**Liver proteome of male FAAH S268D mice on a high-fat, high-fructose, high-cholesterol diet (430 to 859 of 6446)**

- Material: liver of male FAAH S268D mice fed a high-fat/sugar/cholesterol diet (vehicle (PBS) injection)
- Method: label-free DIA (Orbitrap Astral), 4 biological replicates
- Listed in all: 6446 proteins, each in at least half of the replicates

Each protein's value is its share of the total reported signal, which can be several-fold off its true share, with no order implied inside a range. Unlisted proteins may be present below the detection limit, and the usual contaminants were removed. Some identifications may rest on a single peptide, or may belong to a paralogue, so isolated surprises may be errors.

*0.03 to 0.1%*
- Abat, 4-aminobutyrate aminotransferase, mitochondrial [P61922]
- Abcd3, ATP-binding cassette sub-family D member 3 [P55096]
- Acot13, Acyl-coenzyme A thioesterase 13 [Q9CQR4]
- Acox2, Peroxisomal acyl-coenzyme A oxidase 2 [Q9QXD1]
- Actn1, Alpha-actinin-1 [Q7TPR4]
- Agl, Glycogen debranching enzyme [F8VPN4]
- Agmat, Guanidino acid hydrolase, mitochondrial [A2AS89]
- Agxt, Alanine--glyoxylate aminotransferase [O35423]
- Akr1d1, Aldo-keto reductase family 1 member D1 [Q8VCX1]
- Alad, Delta-aminolevulinic acid dehydratase [P10518]
- Aldoa, Fructose-bisphosphate aldolase A [P05064]
- Amacr, Alpha-methylacyl-CoA racemase [O09174]
- Amdhd1, Probable imidazolonepropionase [Q9DBA8]
- Anp32a, Acidic leucine-rich nuclear phosphoprotein 32 family member A [O35381]
- Apoa4, Apolipoprotein A-IV [P06728]
- Atp1b1, Sodium/potassium-transporting ATPase subunit beta-1 [P14094]
- Atp5f1e, ATP synthase F(1) complex subunit epsilon, mitochondrial [P56382]
- Bckdha, 2-oxoisovalerate dehydrogenase subunit alpha, mitochondrial [P50136]
- Canx, Calnexin [P35564]
- Cct4, T-complex protein 1 subunit delta [P80315]
- Chchd3, MICOS complex subunit Mic19 [Q9CRB9]
- Chdh, Choline dehydrogenase, mitochondrial [Q8BJ64]
- Cmpk1, UMP-CMP kinase [Q9DBP5]
- Cndp2, Cytosolic non-specific dipeptidase [Q9D1A2]
- Coq9, Ubiquinone biosynthesis protein COQ9, mitochondrial [Q8K1Z0]
- Csad, Cysteine sulfinic acid decarboxylase [Q9DBE0]
- Csl, Citrate synthase [Q80X68]
- Ctsz, Cathepsin Z [Q9WUU7]
- Cyp1a2, Cytochrome P450 1A2 [P00186]
- Cyp2a5, Cytochrome P450 2A5 [P20852]
- Cyp3a13, Cytochrome P450 3A13 [Q64464]
- Ddah1, N(G),N(G)-dimethylarginine dimethylaminohydrolase 1 [Q9CWS0]
- Decr2, Peroxisomal 2,4-dienoyl-CoA reductase [(3E)-enoyl-CoA-producing] [Q9WV68]
- Dstn, Destrin [Q9R0P5]
- Eci2, Enoyl-CoA delta isomerase 2 [Q9WUR2]
- Eif4a1, Eukaryotic initiation factor 4A-I [P60843]
- Eif5a, Eukaryotic translation initiation factor 5A-1 [P63242]
- Fdx1, Adrenodoxin, mitochondrial [P46656]
- Fga, Fibrinogen alpha chain [E9PV24]
- Fmo1, Flavin-containing monooxygenase 1 [P50285]
- Fth1, Ferritin heavy chain [P09528]
- Fxyd1, Phospholemman [Q9Z239]
- Gaa, Lysosomal alpha-glucosidase [P70699]
- Ganab, Neutral alpha-glucosidase AB [Q8BHN3]
- Gbe1, 1,4-alpha-glucan-branching enzyme [Q9D6Y9]
- Gckr, Glucokinase regulatory protein [Q91X44]
- Gdi2, Rab GDP dissociation inhibitor beta [Q61598]
- Gm4952, Glycine N-acyltransferase-like protein [Q5FW57]
- Gulo, L-gulonolactone oxidase [P58710]
- H1-0, Histone H1.0 [P10922]
- Hagh, Hydroxyacylglutathione hydrolase, mitochondrial [Q99KB8]
- Hdlbp, Vigilin [Q8VDJ3]
- Hnrnph1, Heterogeneous nuclear ribonucleoprotein H [O35737]
- Hnrnpu, Heterogeneous nuclear ribonucleoprotein U [Q8VEK3]
- Hpx, Hemopexin [Q91X72]
- Hsd17b8, (3R)-3-hydroxyacyl-CoA dehydrogenase [P50171]
- Hsd3b3, 3 beta-hydroxysteroid dehydrogenase/Delta 5-->4-isomerase type 3 [P26150]
- Hyou1, Hypoxia up-regulated protein 1 [Q9JKR6]
- Iah1, Isoamyl acetate-hydrolyzing esterase 1 homolog [Q9DB29]
- Immt, MICOS complex subunit Mic60 [Q8CAQ8]
- Isoc2a, Isochorismatase domain-containing protein 2A [P85094]
- Keg1, Glycine N-acyltransferase-like protein Keg1 [Q9DCY0]
- Lactb2, Endoribonuclease LACTB2 [Q99KR3]
- Lcp1, Plastin-2 [Q61233]
- Lypla1, Acyl-protein thioesterase 1 [P97823]
- Me1, NADP-dependent malic enzyme [P06801]
- Mmut, Methylmalonyl-CoA mutase, mitochondrial [P16332]
- Mtch2, Mitochondrial carrier homolog 2 [Q791V5]
- Mug1, Murinoglobulin-1 [P28665]
- Mug2, Murinoglobulin-2 [P28666]
- Myh9, Myosin-9 [Q8VDD5]
- Myl6, Myosin light polypeptide 6 [Q60605]
- Ncl, Nucleolin [P09405]
- Ndufab1, Acyl carrier protein, mitochondrial [Q9CR21]
- Ndufb11, NADH dehydrogenase [ubiquinone] 1 beta subcomplex subunit 11, mitochondrial [O09111]
- Ndufs1, NADH-ubiquinone oxidoreductase 75 kDa subunit, mitochondrial [Q91VD9]
- Ndufv2, NADH dehydrogenase [ubiquinone] flavoprotein 2, mitochondrial [Q9D6J6]
- Nherf1, Na(+)/H(+) exchange regulatory cofactor NHE-RF1 [P70441]
- Nnt, NAD(P) transhydrogenase, mitochondrial [Q61941]
- Nqo2, Ribosyldihydronicotinamide dehydrogenase [quinone] [Q9JI75]
- Nudt7, Peroxisomal coenzyme A diphosphatase NUDT7 [Q99P30]
- Pcbp2, Poly(rC)-binding protein 2 [Q61990]
- Pgls, 6-phosphogluconolactonase [Q9CQ60]
- Pipox, Peroxisomal sarcosine oxidase [Q9D826]
- Pon1, Serum paraoxonase/arylesterase 1 [P52430]
- Prkcsh, Glucosidase 2 subunit beta [O08795]
- Ptges3, Prostaglandin E synthase 3 [Q9R0Q7]
- Ptma, Prothymosin alpha [P26350]
- Rac1, Ras-related C3 botulinum toxin substrate 1 [P63001]
- Ran, GTP-binding nuclear protein Ran [P62827]
- Rnh1, Ribonuclease inhibitor [Q91VI7]
- Rpl10a, Large ribosomal subunit protein uL1 [P53026]
- Rpl13a, Large ribosomal subunit protein uL13 [P19253]
- Rpl18, Large ribosomal subunit protein eL18 [P35980]
- Rpl19, Large ribosomal subunit protein eL19 [P84099]
- Rpl24, Large ribosomal subunit protein eL24 [Q8BP67]
- Rpl26, Large ribosomal subunit protein uL24 [P61255]
- Rpl29, Large ribosomal subunit protein eL29 [P47915]
- Rpl3, Large ribosomal subunit protein uL3 [P27659]
- Rpl30, Large ribosomal subunit protein eL30 [P62889]
- Rpl34, Large ribosomal subunit protein eL34 [Q9D1R9]
- Rpn2, Dolichyl-diphosphooligosaccharide--protein glycosyltransferase subunit 2 [Q9DBG6]
- Rps13, Small ribosomal subunit protein uS15 [P62301]
- Rps16, Small ribosomal subunit protein uS9 [P14131]
- Rps23, Small ribosomal subunit protein uS12 [P62267]
- Rps26, Small ribosomal subunit protein eS26 [P62855]
- Serpina1a/Serpina1c, Alpha-1-antitrypsin 1-1 [P07758]
- Sfxn1, Sideroflexin-1 [Q99JR1]
- Slc25a10, Mitochondrial dicarboxylate carrier [Q9QZD8]
- Slc2a2, Solute carrier family 2, facilitated glucose transporter member 2 [P14246]
- Taldo1, Transaldolase [Q93092]
- Tgm2, Protein-glutamine gamma-glutamyltransferase 2 [P21981]
- Timm13, Mitochondrial import inner membrane translocase subunit Tim13 [P62075]
- Tmem205, Transmembrane protein 205 [Q91XE8]
- Tmt1a, Methyltransferase like 7A1 [Q8C6B0]
- Trap1, Heat shock protein 75 kDa, mitochondrial [Q9CQN1]
- Tubb2a, Tubulin beta-2A chain [Q7TMM9]
- Ugt2a3, UDP-glucuronosyltransferase 2A3 [Q8BWQ1]
- Ugt3a2, UDP-glucuronosyltransferase 3A2 [Q8JZZ0]
- Uqcrh, Cytochrome b-c1 complex subunit 6, mitochondrial [P99028]
- Vdac2, Non-selective voltage-gated ion channel VDAC2 [Q60930]
- Ywhae, 14-3-3 protein epsilon [P62259]
- Ywhag, 14-3-3 protein gamma [P61982]
- Zzef1, Zinc finger ZZ-type and EF-hand domain-containing protein 1 [Q5SSH7]

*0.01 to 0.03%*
- Aadat, Kynurenine/alpha-aminoadipate aminotransferase, mitochondrial [Q9WVM8]
- Aars1, Alanine--tRNA ligase, cytoplasmic [Q8BGQ7]
- Acad11, Acyl-CoA dehydrogenase family member 11 [Q80XL6]
- Acad8, Isobutyryl-CoA dehydrogenase, mitochondrial [Q9D7B6]
- Acadsb, Short/branched chain specific acyl-CoA dehydrogenase, mitochondrial [Q9DBL1]
- Acly, ATP-citrate synthase [Q91V92]
- Acot1, Acyl-coenzyme A thioesterase 1 [O55137]
- Acp1, Low molecular weight phosphotyrosine protein phosphatase [Q9D358]
- Acsm3, Acyl-coenzyme A synthetase ACSM3, mitochondrial [Q3UNX5]
- Acsm5, Acyl-coenzyme A synthetase ACSM5, mitochondrial [Q8BGA8]
- Actn4, Alpha-actinin-4 [P57780]
- Actr2, Actin-related protein 2 [P61161]
- Actr3, Actin-related protein 3 [Q99JY9]
- Acy3, N-acyl-aromatic-L-amino acid amidohydrolase (carboxylate-forming) [Q91XE4]
- Ahsg, Alpha-2-HS-glycoprotein [P29699]
- Akr1c13, Aldo-keto reductase family 1 member C13 [Q8VC28]
- Akr1c19, Aldo-keto reductase family 1, member C19 [G3X9Y6]
- Aldh5a1, Succinate-semialdehyde dehydrogenase, mitochondrial [Q8BWF0]
- Anxa7, Annexin A7 [Q07076]
- Ap2b1, AP-2 complex subunit beta [Q9DBG3]
- Apoc1, Apolipoprotein C-I [P34928]
- Apoo, MICOS complex subunit Mic26 [Q9DCZ4]
- Arcn1, Coatomer subunit delta [Q5XJY5]
- Arhgdia, Rho GDP-dissociation inhibitor 1 [Q99PT1]
- Arhgef6, Rho guanine nucleotide exchange factor 6 [Q8K4I3]
- Arl8b, ADP-ribosylation factor-like protein 8B [Q9CQW2]
- Arpc3, Actin-related protein 2/3 complex subunit 3 [Q9JM76]
- Arpc4, Actin-related protein 2/3 complex subunit 4 [P59999]
- Arpc5, Actin-related protein 2/3 complex subunit 5 [Q9CPW4]
- Asgr1, Asialoglycoprotein receptor 1 [P34927]
- Atic, Bifunctional purine biosynthesis protein ATIC [Q9CWJ9]
- Atp2a2, Sarcoplasmic/endoplasmic reticulum calcium ATPase 2 [O55143]
- Atp5mj, ATP synthase F(0) complex subunit j, mitochondrial [P56379]
- B2m, Beta-2-microglobulin [P01887]
- Baat, Bile acid-CoA:amino acid N-acyltransferase [Q91X34]
- Bbox1, Gamma-butyrobetaine dioxygenase [Q924Y0]
- Bcap31, B-cell receptor-associated protein 31 [Q61335]
- Bckdhb, 2-oxoisovalerate dehydrogenase subunit beta, mitochondrial [Q6P3A8]
- Bpnt1, 3'(2'),5'-bisphosphate nucleotidase 1 [Q9Z0S1]
- Bsg, Basigin [P18572]
- C1qbp, Complement component 1 Q subcomponent-binding protein, mitochondrial [O35658]
- C3, Complement C3 [P01027]
- Cand1, Cullin-associated NEDD8-dissociated protein 1 [Q6ZQ38]
- Capza1, F-actin-capping protein subunit alpha-1 [P47753]
- Cct2, T-complex protein 1 subunit beta [P80314]
- Cct3, T-complex protein 1 subunit gamma [P80318]
- Cct5, T-complex protein 1 subunit epsilon [P80316]
- Cct6a, T-complex protein 1 subunit zeta [P80317]
- Cct7, T-complex protein 1 subunit eta [P80313]
- Cct8, T-complex protein 1 subunit theta [P42932]
- Cdc42, Cell division control protein 42 homolog [P60766]
- Ces1b, Carboxylic ester hydrolase [D3Z5G7]
- Ces2e, Pyrethroid hydrolase Ces2e [Q8BK48]
- Chchd2, Coiled-coil-helix-coiled-coil-helix domain-containing protein 2 [Q9D1L0]
- Clta, Clathrin light chain A [O08585]
- Clybl, Citramalyl-CoA lyase, mitochondrial [Q8R4N0]
- Cmbl, Carboxymethylenebutenolidase homolog [Q8R1G2]
- Cnpy2, Protein canopy homolog 2 [Q9QXT0]
- Coasy, Bifunctional coenzyme A synthase [Q9DBL7]
- Copa, Coatomer subunit alpha [Q8CIE6]
- Coq8a, Atypical kinase COQ8A, mitochondrial [Q60936]
- Cpox, Oxygen-dependent coproporphyrinogen-III oxidase, mitochondrial [P36552]
- Cpt1a, Carnitine O-palmitoyltransferase 1, liver isoform [P97742]
- Crot, Peroxisomal carnitine O-octanoyltransferase [Q9DC50]
- Cyb5b, Cytochrome b5 type B [Q9CQX2]
- Cyp2c23, Cytochrome P450 2C44 [E9Q5K4]
- Cyp2c70, Cytochrome P450 2C70 [Q91W64]
- Cyp2d22, Cytochrome P450 [Q9JKY7]
- Cyp4a12a, Cytochrome P450 4A12A [Q91WL5]
- Cyp4v2, Cytochrome P450 4V2 [Q9DBW0]
- Dag1, Dystroglycan 1 [Q62165]
- Dars1, Aspartate--tRNA ligase, cytoplasmic [Q922B2]
- Dcxr, L-xylulose reductase [Q91X52]
- Ddi2, Protein DDI1 homolog 2 [A2ADY9]
- Ddx17, Probable ATP-dependent RNA helicase DDX17 [Q501J6]
- Dhdh, Trans-1,2-dihydrobenzene-1,2-diol dehydrogenase [Q9DBB8]
- Dhfr, Dihydrofolate reductase [P00375]
- Dhx9, ATP-dependent RNA helicase A [O70133]
- Dlat, Dihydrolipoyllysine-residue acetyltransferase component of pyruvate dehydrogenase complex, mitochondrial [Q8BMF4]
- Dnaja1, DnaJ homolog subfamily A member 1 [P63037]
- Dnajc24, DnaJ homolog subfamily C member 24 [Q91ZF0]
- Dpp4, Dipeptidyl peptidase 4 [P28843]
- Dpyd, Dihydropyrimidine dehydrogenase [NADP(+)] [Q8CHR6]
- Ebp, 3-beta-hydroxysteroid-Delta(8),Delta(7)-isomerase [P70245]
- Echdc2, Enoyl-CoA hydratase domain-containing protein 2, mitochondrial [Q3TLP5]
- Echdc3, Enoyl-CoA hydratase domain-containing protein 3, mitochondrial [Q9D7J9]
- Edem3, ER degradation-enhancing alpha-mannosidase-like protein 3 [Q2HXL6]
- Eif4a3, Eukaryotic initiation factor 4A-III [Q91VC3]
- Eif4b, Eukaryotic translation initiation factor 4B [Q8BGD9]
- Eif4h, Eukaryotic translation initiation factor 4H [Q9WUK2]
- Entpd5, Ectonucleoside triphosphate diphosphohydrolase 5 [Q9WUZ9]
- Erp44, Endoplasmic reticulum resident protein 44 [Q9D1Q6]
- Esam, Endothelial cell-selective adhesion molecule [Q925F2]
- Fabp2, Fatty acid-binding protein, intestinal [P55050]
- Fahd1, Oxaloacetate tautomerase FAHD1, mitochondrial [Q8R0F8]
- Fau, Ubiquitin-like FUBI-ribosomal protein eS30 fusion protein [P62862]
- Fech, Ferrochelatase, mitochondrial [P22315]
- Fgb, Fibrinogen beta chain [Q8K0E8]
- Fgg, Fibrinogen gamma chain [Q8VCM7]
- Fkbp2, Peptidyl-prolyl cis-trans isomerase FKBP2 [P45878]
- Fkbp4, Peptidyl-prolyl cis-trans isomerase FKBP4 [P30416]
- Fn1, Fibronectin [P11276]
- Galk1, Galactokinase [Q9R0N0]
- Gamt, Guanidinoacetate N-methyltransferase [O35969]
- Gapdhrt, Glyceraldehyde-3-phosphate dehydrogenase [S4R1W1]
- Gc, Vitamin D-binding protein [P21614]
- Gclc, Glutamate--cysteine ligase catalytic subunit [P97494]
- Gclm, Glutamate--cysteine ligase regulatory subunit [O09172]
- Gk, Glycerol kinase [Q64516]
- Gldc, Glycine dehydrogenase (decarboxylating), mitochondrial [Q91W43]
- Glod4, Glyoxalase domain-containing protein 4 [Q9CPV4]
- Glrx, Glutaredoxin-1 [Q9QUH0]
- Glrx5, Glutaredoxin-related protein 5, mitochondrial [Q80Y14]
- Gls2, Glutaminase liver isoform, mitochondrial [Q571F8]
- Glyctk, Glycerate kinase [Q8QZY2]
- Gnb2, Guanine nucleotide-binding protein G(I)/G(S)/G(T) subunit beta-2 [P62880]
- Gpt2, Alanine aminotransferase 2 [Q8BGT5]
- Grpel1, GrpE protein homolog 1, mitochondrial [Q99LP6]
- Gss, Glutathione synthetase [P51855]
- Gsta4, Glutathione S-transferase A4 [P24472]
- Gstt3, Glutathione S-transferase theta-3 [Q99L20]
- Gys2, Glycogen [starch] synthase, liver [Q8VCB3]
- H1-2, Histone H1.2 [P15864]
- H2az1/H2az2, Histone H2A.Z [P0C0S6]
- H6pd, GDH/6PGL endoplasmic bifunctional protein [Q8CFX1]
- Hao1, 2-Hydroxyacid oxidase 1 [Q9WU19]
- Hebp1, Heme-binding protein 1 [Q9R257]
- Hibch, 3-hydroxyisobutyryl-CoA hydrolase, mitochondrial [Q8QZS1]
- Hnrnpa3, Heterogeneous nuclear ribonucleoprotein A3 [Q8BG05]
- Hnrnpf, Heterogeneous nuclear ribonucleoprotein F [Q9Z2X1]
- Hnrnpl, Heterogeneous nuclear ribonucleoprotein L [Q8R081]
- Hnrnpm, Heterogeneous nuclear ribonucleoprotein M [Q9D0E1]
- Hp, Haptoglobin [Q61646]
- Hsd17b11, Estradiol 17-beta-dehydrogenase 11 [Q9EQ06]
- Hsd17b12, Very-long-chain 3-oxoacyl-CoA reductase [O70503]
- Hsd17b2, Estradiol 17-beta-dehydrogenase 2 [P51658]
- Hsd3b5, NADPH-dependent 3-keto-steroid reductase Hsd3b5 [Q61694]
- Hspa4, Heat shock 70 kDa protein 4 [Q61316]
- Hyi, Putative hydroxypyruvate isomerase [Q8R1F5]
- Idh3a, Isocitrate dehydrogenase [NAD] subunit alpha, mitochondrial [Q9D6R2]
- Igkc, Immunoglobulin kappa constant [P01837]
- Iigp1, Interferon-inducible GTPase 1 [Q9QZ85]
- Iigp1c, Interferon inducible GTPase 1C [Q3UED7]
- Iqgap2, Ras GTPase-activating-like protein IQGAP2 [Q3UQ44]
- Isoc1, Isochorismatase domain-containing protein 1 [Q91V64]
- Kng1, Kininogen-1 [O08677]
- Kyat3, Kynurenine--oxoglutarate transaminase 3 [Q71RI9]
- Kynu, Kynureninase [Q9CXF0]
- Lasp1, LIM and SH3 domain protein 1 [Q61792]
- Lman2, Vesicular integral-membrane protein VIP36 [Q9DBH5]
- Lmna, Prelamin-A/C [P48678]
- Lmnb1, Lamin-B1 [P14733]
- Lonp1, Lon protease homolog, mitochondrial [Q8CGK3]
- Lrpprc, Leucine-rich PPR motif-containing protein, mitochondrial [Q6PB66]
- Lta4h, Leukotriene A-4 hydrolase [P24527]
- Macroh2a1, Core histone macro-H2A.1 [Q9QZQ8]
- Manf, Mesencephalic astrocyte-derived neurotrophic factor [Q9CXI5]
- Mccc1, Methylcrotonoyl-CoA carboxylase subunit alpha, mitochondrial [Q99MR8]
- Mccc2, Methylcrotonoyl-CoA carboxylase beta chain, mitochondrial [Q3ULD5]
- Morc4, MORC family CW-type zinc finger protein 4 [Q8BMD7]
- Mpst, 3-mercaptopyruvate sulfurtransferase [Q99J99]
- Mrpl12, Large ribosomal subunit protein bL12m [Q9DB15]
- Mtarc1, Mitochondrial amidoxime-reducing component 1 [Q9CW42]
- Mtpn, Myotrophin [P62774]
- Mup13, Major urinary protein 13 [L7N222]
- Myh10, Myosin-10 [Q61879]
- Naca, Nascent polypeptide-associated complex subunit alpha, muscle-specific form [P70670]
- Nadk2, NAD kinase 2, mitochondrial [Q8C5H8]
- Naprt, Nicotinate phosphoribosyltransferase [Q8CC86]
- Nat8f1, N-acetyltransferase 8F1 [Q9JIZ0]
- Nat8f2, N-acetyltransferase family 8 member 2 [Q8CHQ9]
- Naxe, NAD(P)H-hydrate epimerase [Q8K4Z3]
- Ndufa10, NADH dehydrogenase [ubiquinone] 1 alpha subcomplex subunit 10, mitochondrial [Q99LC3]
- Ndufa2, NADH dehydrogenase [ubiquinone] 1 alpha subcomplex subunit 2 [Q9CQ75]
- Ndufa5, NADH dehydrogenase [ubiquinone] 1 alpha subcomplex subunit 5 [Q9CPP6]
- Ndufa6, NADH dehydrogenase [ubiquinone] 1 alpha subcomplex subunit 6 [Q9CQZ5]
- Ndufa7, NADH dehydrogenase [ubiquinone] 1 alpha subcomplex subunit 7 [Q9Z1P6]
- Ndufa8, NADH dehydrogenase [ubiquinone] 1 alpha subcomplex subunit 8 [Q9DCJ5]
- Ndufb10, NADH dehydrogenase [ubiquinone] 1 beta subcomplex subunit 10 [Q9DCS9]
- Ndufb3, NADH dehydrogenase [ubiquinone] 1 beta subcomplex subunit 3 [Q9CQZ6]
- Ndufb4, NADH dehydrogenase [ubiquinone] 1 beta subcomplex subunit 4 [Q9CQC7]
- Ndufb5, NADH dehydrogenase [ubiquinone] 1 beta subcomplex subunit 5, mitochondrial [Q9CQH3]
- Ndufb8, NADH dehydrogenase [ubiquinone] 1 beta subcomplex subunit 8, mitochondrial [Q9D6J5]
- Ndufb9, NADH dehydrogenase [ubiquinone] 1 beta subcomplex subunit 9 [Q9CQJ8]
- Ndufc2, NADH dehydrogenase [ubiquinone] 1 subunit C2 [Q9CQ54]
- Ndufs2, NADH dehydrogenase [ubiquinone] iron-sulfur protein 2, mitochondrial [Q91WD5]
- Ndufs3, NADH dehydrogenase [ubiquinone] iron-sulfur protein 3, mitochondrial [Q9DCT2]
- Ndufs4, NADH dehydrogenase [ubiquinone] iron-sulfur protein 4, mitochondrial [Q9CXZ1]
- Ndufs5, NADH dehydrogenase [ubiquinone] iron-sulfur protein 5 [Q99LY9]
- Ndufs6, NADH dehydrogenase [ubiquinone] iron-sulfur protein 6, mitochondrial [P52503]
- Ndufv1, NADH dehydrogenase [ubiquinone] flavoprotein 1, mitochondrial [Q91YT0]
- Nit1, Deaminated glutathione amidase [Q8VDK1]
- Nme1, Nucleoside diphosphate kinase A [P15532]
- Npm1, Nucleophosmin [Q61937]
- Numa1, Nuclear mitotic apparatus protein 1 [E9Q7G0]
- Ogdh, 2-oxoglutarate dehydrogenase complex component E1 [Q60597]
- Pa2g4, Proliferation-associated protein 2G4 [P50580]
- Pdha1, Pyruvate dehydrogenase E1 component subunit alpha, somatic form, mitochondrial [P35486]
- Pdhb, Pyruvate dehydrogenase E1 component subunit beta, mitochondrial [Q9D051]
- Pdia5, Protein disulfide-isomerase A5 [Q921X9]
- Pdzk1, Na(+)/H(+) exchange regulatory cofactor NHE-RF3 [Q9JIL4]
- Pgd, 6-phosphogluconate dehydrogenase, decarboxylating [Q9DCD0]
- Phyh, Phytanoyl-CoA dioxygenase, peroxisomal [O35386]
- Plpbp, Pyridoxal phosphate homeostasis protein [Q9Z2Y8]
- Pls3, Plastin-3 [Q99K51]
- Pmm2, Phosphomannomutase 2 [Q9Z2M7]
- Pnp, Purine nucleoside phosphorylase [P23492]
- Pnpo, Pyridoxine-5'-phosphate oxidase [Q91XF0]
- Ppa2, Inorganic pyrophosphatase 2, mitochondrial [Q91VM9]
- Ppp2r1a, Serine/threonine-protein phosphatase 2A 65 kDa regulatory subunit A alpha isoform [Q76MZ3]
- Ppt1, Palmitoyl-protein thioesterase 1 [O88531]
- Prdx4, Peroxiredoxin-4 [O08807]
- Prodh, Proline dehydrogenase 1, mitochondrial [Q9WU79]
- Psma3, Proteasome subunit alpha type-3 [O70435]
- Psma4, Proteasome subunit alpha type-4 [Q9R1P0]
- Psma5, Proteasome subunit alpha type-5 [Q9Z2U1]
- Psma6, Proteasome subunit alpha type-6 [Q9QUM9]
- Psmb1, Proteasome subunit beta type-1 [O09061]
- Psmb4, Proteasome subunit beta type-4 [P99026]
- Psmb6, Proteasome subunit beta type-6 [Q60692]
- Psmb7, Proteasome subunit beta type-7 [P70195]
- Psmc1, 26S proteasome regulatory subunit 4 [P62192]
- Psmc6, 26S proteasome regulatory subunit 10B [P62334]
- Psmd11, 26S proteasome non-ATPase regulatory subunit 11 [Q8BG32]
- Psmd13, 26S proteasome non-ATPase regulatory subunit 13 [Q9WVJ2]
- Psmd4, 26S proteasome non-ATPase regulatory subunit 4 [O35226]
- Psme2, Proteasome activator complex subunit 2 [P97372]
- Ptgr2, Prostaglandin reductase 2 [Q8VDQ1]
- Rab11b, Ras-related protein Rab-11B [P46638]
- Rab18, Ras-related protein Rab-18 [P35293]
- Rab1a, Ras-related protein Rab-1A [P62821]
- Rab7a, Ras-related protein Rab-7a [P51150]
- Rap1a, Ras-related protein Rap-1A [P62835]
- Rhoa, Transforming protein RhoA [Q9QUI0]
- Rmdn3, Regulator of microtubule dynamics protein 3 [Q3UJU9]
- Rpl10, Large ribosomal subunit protein uL16 [Q6ZWV3]
- Rpl15, Large ribosomal subunit protein eL15 [Q9CZM2]
- Rpl18a, Large ribosomal subunit protein eL20 [P62717]
- Rpl21, Large ribosomal subunit protein eL21 [O09167]
- Rpl28, Large ribosomal subunit protein eL28 [P41105]
- Rpl35, Large ribosomal subunit protein uL29 [Q6ZWV7]
- Rpl35a, Large ribosomal subunit protein eL33 [O55142]
- Rpl36, Large ribosomal subunit protein eL36 [P47964]
- Rpl36a, Large ribosomal subunit protein eL42 [P83882]
- Rpl38, Large ribosomal subunit protein eL38 [Q9JJI8]
- Rpl39, Large ribosomal subunit protein eL39 [P62892]
- Rplp1, Large ribosomal subunit protein P1 [P47955]
- Rps10, Small ribosomal subunit protein eS10 [P63325]
- Rps15, Small ribosomal subunit protein uS19 [P62843]
- Rps17, Small ribosomal subunit protein eS17 [P63276]
- Rps29, Small ribosomal subunit protein uS14 [P62274]
- Rps4x, Small ribosomal subunit protein eS4 [P62702]
- Rps7, Small ribosomal subunit protein eS7 [P62082]
- Sar1b, Small COPII coat GTPase SAR1B [Q9CQC9]
- Sec14l4, SEC14-like protein 4 [Q8R0F9]
- Sec23a, Protein transport protein Sec23A [Q01405]
- Sec31a, Protein transport protein Sec31A [Q3UPL0]
- Sec61b, Protein transport protein Sec61 subunit beta [Q9CQS8]
- Serbp1, SERPINE1 mRNA-binding protein 1 [Q9CY58]
- Serpina1b, Alpha-1-antitrypsin 1-2 [P22599]
- Shpk, Sedoheptulokinase [Q9D5J6]
- Slc10a1, Hepatic sodium/bile acid cotransporter [O08705]
- Slc25a1, Tricarboxylate transport protein, mitochondrial [Q8JZU2]
- Slc25a11, Mitochondrial 2-oxoglutarate/malate carrier protein [Q9CR62]
- Slc25a15, Mitochondrial ornithine transporter 1 [Q9WVD5]
- Slc25a22, Mitochondrial glutamate carrier 1 [Q9D6M3]
- Slco1b2, Solute carrier organic anion transporter family member 1B2 [Q9JJL3]
- Srsf2, Serine/arginine-rich splicing factor 2 [Q62093]
- Ssr1, Translocon-associated protein subunit alpha [Q9CY50]
- Ssr4, Translocon-associated protein subunit delta [Q62186]
- St13, Hsc70-interacting protein [Q99L47]
- Stbd1, Starch-binding domain-containing protein 1 [Q8C7E7]
- Stip1, Stress-induced-phosphoprotein 1 [Q60864]
- Sult1a1, Sulfotransferase 1A1 [P52840]
- Sult1d1, Sulfotransferase 1 family member D1 [Q3UZZ6]
- Tars1, Threonine--tRNA ligase 1, cytoplasmic [Q9D0R2]
- Tcp1, T-complex protein 1 subunit alpha [P11983]
- Tecr, Very-long-chain enoyl-CoA reductase [Q9CY27]
- Timm8a1, Mitochondrial import inner membrane translocase subunit Tim8 A [Q9WVA2]
- Tmed10, Transmembrane emp24 domain-containing protein 10 [Q9D1D4]
- Tmed9, Transmembrane emp24 domain-containing protein 9 [Q99KF1]
- Tmsb10, Thymosin beta-10 [Q6ZWY8]
- Tomm70, Mitochondrial import receptor subunit TOM70 [Q9CZW5]
- Tpp1, Tripeptidyl-peptidase 1 [O89023]
- Tpp2, Tripeptidyl-peptidase 2 [Q64514]
- Tpt1, Translationally-controlled tumor protein [P63028]
- Ttc38, Tetratricopeptide repeat protein 38 [A3KMP2]
- Ttpa, Alpha-tocopherol transfer protein [Q8BWP5]
- Tubb5, Tubulin beta-5 chain [P99024]
- Txnl1, Thioredoxin-like protein 1 [Q8CDN6]
- Ube2n, Ubiquitin-conjugating enzyme E2 N [P61089]
- Ugt1a1, UDP-glucuronosyltransferase 1A1 [Q63886]
- Ugt2b34, UDP-glucuronosyltransferase [Q8K154]
- Unc13a, Protein unc-13 homolog A [Q4KUS2]
- Uqcr10, Cytochrome b-c1 complex subunit 9 [Q8R1I1]
- Urad, 2-oxo-4-hydroxy-4-carboxy-5-ureidoimidazoline decarboxylase [Q283N4]
- Vapb, Vesicle-associated membrane protein-associated protein B [Q9QY76]
- Vcl, Vinculin [Q64727]
- Vdac3, Non-selective voltage-gated ion channel VDAC3 [Q60931]
- Vkorc1, Vitamin K epoxide reductase complex subunit 1 [Q9CRC0]
- Vwa8, von Willebrand factor A domain-containing protein 8 [Q8CC88]
- Wdr1, WD repeat-containing protein 1 [O88342]
- Xdh, Xanthine dehydrogenase/oxidase [Q00519]
- Xylb, Xylulose kinase [Q3TNA1]
- Ybx1, Y-box-binding protein 1 [P62960]
- Ywhaq, 14-3-3 protein theta [P68254]